Proteins in the perfusate of human donor livers during machine perfusion (1 to 243 of 1950)

Human donor livers were kept functioning outside the body by pumping warm, oxygenated fluid through their blood vessels for three hours, at either 37 °C or a mild hyperthermic 40 °C. Samples of this circulating perfusate were partly depleted of albumin by solvent precipitation before analysis. The perfusate collects proteins that the liver secretes or releases, such as lipoproteins and acute-phase proteins.

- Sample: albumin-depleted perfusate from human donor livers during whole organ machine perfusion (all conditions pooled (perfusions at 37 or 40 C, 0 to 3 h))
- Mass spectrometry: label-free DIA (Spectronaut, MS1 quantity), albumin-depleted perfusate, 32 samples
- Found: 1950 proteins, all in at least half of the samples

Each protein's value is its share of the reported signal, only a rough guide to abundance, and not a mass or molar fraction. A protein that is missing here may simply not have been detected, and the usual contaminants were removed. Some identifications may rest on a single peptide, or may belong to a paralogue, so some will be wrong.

- ALB [230000 ppm]
- HP [66000 ppm]
- SERPINA1 [59000 ppm]
- HPX [40000 ppm]
- FGG [36000 ppm]
- ADH1B [25000 ppm]
- FGB [22000 ppm]
- FGA [22000 ppm]
- SERPINA3 [20000 ppm]
- IGHG1 [18000 ppm]
- APOH [17000 ppm]
- ORM1 [14000 ppm]
- TF [13000 ppm]
- A1BG [11000 ppm]
- KNG1 [9500 ppm]
- ADH1C [9500 ppm]
- H4C1 [9200 ppm]
- CRP [7500 ppm]
- C3 [7200 ppm]
- AFM [7000 ppm]
- AMBP [6700 ppm]
- CFB [6500 ppm]
- CA1 [6100 ppm]
- ADH4 [5900 ppm]
- RBP4 [5300 ppm]
- APOB [5200 ppm]
- IGA2 [4900 ppm]
- ITIH4 [4800 ppm]
- GC [4800 ppm]
- TTR [4700 ppm]
- A2M [4700 ppm]
- SERPING1 [4600 ppm]
- ALDOB [4400 ppm]
- H2AC4/H2AC25/H2AC6 [4200 ppm]
- IGHA1 [3900 ppm]
- PLG [3900 ppm]
- AGT [3800 ppm]
- SELENBP1 [3600 ppm]
- ACTB/ACTG1 [3600 ppm]
- IGK [3500 ppm]
- C4BPA [3400 ppm]
- LBP [3400 ppm]
- AHSG [3400 ppm]
- CAT [3200 ppm]
- HBA1 [3200 ppm]
- LRG1 [3100 ppm]
- FN1 [3000 ppm]
- ADH6 [3000 ppm]
- IGKV2-40/IGKV2D-40 [3000 ppm]
- ALDH1A1 [2900 ppm]
- C9 [2800 ppm]
- HRG [2700 ppm]
- PEBP1 [2500 ppm]
- CP [2500 ppm]
- C4A [2400 ppm]
- FAH [2400 ppm]
- SERPINC1 [2300 ppm]
- GAPDH [2300 ppm]
- H3C1 [2200 ppm]
- APCS [2200 ppm]
- SERPINF2 [2200 ppm]
- BHMT [2200 ppm]
- CPN2 [2100 ppm]
- PGLYRP2 [2100 ppm]
- CFH [2100 ppm]
- FTL [2000 ppm]
- F2 [2000 ppm]
- C5 [2000 ppm]
- FTH1 [1900 ppm]
- VTN [1900 ppm]
- FGL1 [1900 ppm]
- RIDA [1800 ppm]
- C1R [1800 ppm]
- ORM2 [1800 ppm]
- AOX1 [1700 ppm]
- SORD [1700 ppm]
- PRDX1 [1700 ppm]
- DDX55 [1600 ppm]
- ITIH1 [1600 ppm]
- ALDH2 [1600 ppm]
- C1S [1500 ppm]
- CFHR1 [1500 ppm]
- ITIH2 [1500 ppm]
- EEF1A1 [1500 ppm]
- H2BC12/H2BC12L/H2BC5/… [1400 ppm]
- FABP1 [1400 ppm]
- IGHG2 [1400 ppm]
- ACTA2 [1400 ppm]
- IGM [1200 ppm]
- PPIA [1200 ppm]
- AZGP1 [1200 ppm]
- ALDH1L1 [1200 ppm]
- IGLC2/IGLC3 [1200 ppm]
- UGP2 [1100 ppm]
- C6 [1100 ppm]
- ADH5 [1100 ppm]
- CD14 [1100 ppm]
- IGHG3 [1100 ppm]
- SERPIND1 [1100 ppm]
- CES1 [1000 ppm]
- HSP90AB1 [1000 ppm]
- IDH1 [1000 ppm]
- HBB [980 ppm]
- DDT [970 ppm]
- CLU [960 ppm]
- H3-7 [950 ppm]
- HSPA8 [950 ppm]
- CFI [940 ppm]
- C7 [930 ppm]
- HGD [900 ppm]
- CNDP2 [890 ppm]
- C2 [890 ppm]
- CD163 [880 ppm]
- TIMP1 [860 ppm]
- LYVE1 [850 ppm]
- GOT1 [840 ppm]
- ADH1A [840 ppm]
- FBP1 [820 ppm]
- C1QA [790 ppm]
- CA2 [790 ppm]
- CBR1 [780 ppm]
- ACO1 [750 ppm]
- HPD [740 ppm]
- DCXR [740 ppm]
- MTHFD1 [730 ppm]
- IGLL5 [720 ppm]
- PRDX2 [710 ppm]
- ITIH3 [710 ppm]
- FBP2 [710 ppm]
- F9 [710 ppm]
- NAMPT [690 ppm]
- SERPINA4 [690 ppm]
- IGKV3-15 [680 ppm]
- IGHM [670 ppm]
- PGM1 [640 ppm]
- FASN [640 ppm]
- F12 [630 ppm]
- HABP2 [620 ppm]
- PROS1 [610 ppm]
- LAP3 [610 ppm]
- MAT1A [610 ppm]
- KHK [600 ppm]
- C1RL [590 ppm]
- FTCD [590 ppm]
- FCN3 [590 ppm]
- ASS1 [580 ppm]
- AGL [570 ppm]
- WWC1 [560 ppm]
- GRHPR [550 ppm]
- SERPINA10 [550 ppm]
- SERPINA7 [550 ppm]
- FLNB [540 ppm]
- CFHR2 [540 ppm]
- IGFBP1 [530 ppm]
- KLKB1 [530 ppm]
- APOA2 [520 ppm]
- C8A [520 ppm]
- C8G [520 ppm]
- ALDH9A1 [520 ppm]
- FLNA [520 ppm]
- IGHV4-61/IGHV4-39/IGHV4-59/… [510 ppm]
- PRDX5 [510 ppm]
- KARS1 [500 ppm]
- GBE1 [490 ppm]
- C1QC [490 ppm]
- AKR1C1 [490 ppm]
- SHMT1 [490 ppm]
- ACY1 [470 ppm]
- EEF2 [450 ppm]
- XDH [450 ppm]
- CPB2 [440 ppm]
- C8B [430 ppm]
- SAA4 [430 ppm]
- IGKV3-20 [420 ppm]
- ATRN [420 ppm]
- IGHV3-74 [420 ppm]
- SULT2A1 [400 ppm]
- C1QB [400 ppm]
- TKT [400 ppm]
- IGHV3-15 [400 ppm]
- EEF1G [390 ppm]
- PTPRF [390 ppm]
- ACSL1 [390 ppm]
- UPB1 [380 ppm]
- C4B [380 ppm]
- CPN1 [370 ppm]
- GPI [370 ppm]
- RPL12 [370 ppm]
- TWF1 [370 ppm]
- SERPINA6 [370 ppm]
- PON1 [370 ppm]
- TUBA1B [370 ppm]
- PEPD [360 ppm]
- B2M [360 ppm]
- CMBL [360 ppm]
- GSN [360 ppm]
- PGD [360 ppm]
- NCL [360 ppm]
- CD5L [350 ppm]
- NDRG2 [350 ppm]
- CTSB [350 ppm]
- LMNA [350 ppm]
- IGFBP3 [340 ppm]
- PRDX6 [340 ppm]
- SF3A1 [340 ppm]
- SOD1 [340 ppm]
- IGHV3-33 [340 ppm]
- GLUL [340 ppm]
- ERN1 [330 ppm]
- LGALS3BP [330 ppm]
- LDHA [330 ppm]
- DPYS [330 ppm]
- IGFALS [320 ppm]
- IGKC [310 ppm]
- PRG4 [310 ppm]
- SERPINE1 [310 ppm]
- IGHV3-7 [310 ppm]
- GALM [310 ppm]
- ABHD14B [310 ppm]
- UGDH [300 ppm]
- ANG [290 ppm]
- RPSA [290 ppm]
- GPT [290 ppm]
- PGK1 [290 ppm]
- RPLP0 [280 ppm]
- OSBPL9 [280 ppm]
- IGHG4 [280 ppm]
- FBLN1 [280 ppm]
- THBS1 [280 ppm]
- PROC [270 ppm]
- IGKV3D-20 [270 ppm]
- CRYL1 [260 ppm]
- PABPC1 [260 ppm]
- MBL2 [260 ppm]
- GSTA2 [260 ppm]
- RNASE4 [260 ppm]
- C11orf54 [260 ppm]
- LGSN [260 ppm]
- CALR [260 ppm]
- CTSD [250 ppm]
- IGLV1-47 [250 ppm]
- GSTO1 [240 ppm]
- F11 [240 ppm]

Much of the top is plasma protein made by the liver, including haptoglobin, alpha-1-antitrypsin, hemopexin, fibrinogen chains and apolipoprotein B-100. Albumin still leads despite depletion. Immunoglobulins, haemoglobin and carbonic anhydrase 1 show that blood-derived material is present, while intracellular hepatocyte enzymes such as alcohol dehydrogenases and aldolase B point to leakage from liver cells. Values are shares of the total protein signal, not absolute amounts, and the samples are repeated perfusate draws from 16 livers.